# Paired mesoderm homeobox protein 2 (PRRX2), Homo sapiens [Q99811]

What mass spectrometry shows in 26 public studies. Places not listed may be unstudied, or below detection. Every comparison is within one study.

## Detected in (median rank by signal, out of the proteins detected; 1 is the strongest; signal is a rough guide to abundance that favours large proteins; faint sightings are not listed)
BE(2)-C cells: #670 of 7400 (1 study)
urinary bladder: #460 of 1600 (1 study)
A2780 cells: #1600 of 4900 (1 study)
IGROV1 cells: #1900 of 5200 (1 study)
dermal fibroblasts: #2200 of 6200 (4 studies, 1400 to 4800)
skin fibroblasts: #2500 of 6400 (2 studies, 1600 to 3400)
ES-2 cells: #2900 of 4800 (1 study)
BT-549 cells: #3600 of 7000 (1 study)
SK-N-BE(2) cells: #3500 of 5600 (1 study)
SK-N-BE(2) cells (Homo sapiens with Human alphaherpesvirus 3): #3700 of 5600 (1 study)
foreskin fibroblasts: #4900 of 8800 (1 study)
HT-29 cells: #5000 of 7500 (1 study)
IMR-90 cells: #5400 of 8800 (1 study)

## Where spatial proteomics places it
nucleosol: HCC827 cells

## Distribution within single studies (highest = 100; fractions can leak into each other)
bone cancer cell lines 100, pleura cancer cell lines 15
HCC1569 cells 100, BT-549 cells 71, HCC70 cells 45, LCC2 cells 42, down to HCC1187 cells 15
HCC1599 cells 100, BT-549 cells 99, MDA-MB-468 cells 79, HCC1937 cells 64, down to MDA-MB-453 cells 44
A2780 cells 100, IGROV1 cells 79, ES-2 cells 57

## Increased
MG132 (from 2 h after infection) vs no MG132, in vaccinia virus infection at 12 h — human HFFF-TERT fibroblasts — 1.9-fold (n=3)

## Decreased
covalent PIN1 inhibitor CL41 vs DMSO — cultured human cells — 1.4-fold (n=2)
rosiglitazone vs solvent control — adipocytes differentiated in culture from stromal vascular fraction cells of human subcutaneous adipose tissue — quantified only in solvent (n=7)
BRG1 knockout after 8 months vs early time point — human HCT116 colorectal cancer cells — 2.4-fold (n=2)
auxin-induced UPF1 depletion (12 h) vs DMSO — human HCT116 cells with auxin-inducible degron-tagged UPF1 — 1.6-fold (n=3)
auxin-induced UPF1 depletion (24 h) vs DMSO — human HCT116 cells with auxin-inducible degron-tagged UPF1 — 1.6-fold (n=4)
PHD2 and GSTP1 double knockout vs control — human HT29 colorectal cancer cells — 1.5-fold (n=3)
10 µM DUBTAC A1 (48 h) vs DMSO — human Huh7 cells — 2.1-fold (n=3)
replicative senescent vs proliferative — NP-40-soluble fraction of human IMR90 lung fibroblasts — 3.1-fold (n=4)
replicative senescent vs proliferative, both ATP-supplemented — NP-40-soluble fraction of human IMR90 lung fibroblasts — 4.5-fold (n=4)
DMAG-17 (3 days) vs untreated — proliferative early-passage human IMR90 lung fibroblasts — 3.7-fold (n=3)
serum starvation (0.01% FBS, 1 day) vs complete medium — proliferative early-passage human IMR90 lung fibroblasts — 8.1-fold (n=3)
hydrogen peroxide (2 h, lysed 24 h later) vs untreated — proliferative early-passage human IMR90 lung fibroblasts — 3.4-fold (n=3)
replicative senescent vs proliferative cells — human IMR90 lung fibroblasts — 2.2-fold (n=4)
replicative senescence vs proliferative cells — human IMR90 lung fibroblasts — 2.1-fold (n=4)
replicative senescence vs proliferative — human IMR90 lung fibroblasts — 1.7-fold (n=4)
replicative senescence vs proliferative, both treated with 8 uM Bortezomib for 4 h — human IMR90 lung fibroblasts — 1.8-fold (n=4)
iPSC 201B7 vs parental dermal fibroblasts — human induced pluripotent stem cells 201B7 vs human dermal fibroblasts HDF1388 in culture — quantified only in Fibroblasts (n=3)
RMC-7977 (168 h) vs DMSO — human PANC-1 pancreatic cancer cells — 2.9-fold (n=3)

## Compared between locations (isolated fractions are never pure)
foreskin fibroblasts vs HS980 embryonic stem cells — Homo sapiens — 2.7-fold higher (n=3)

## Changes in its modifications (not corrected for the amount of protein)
S91 phosphorylation (Q99811): 10% serum (10 min) vs untreated — human cardiac myocytes (HCM) in culture — 3.8-fold lower (n=4)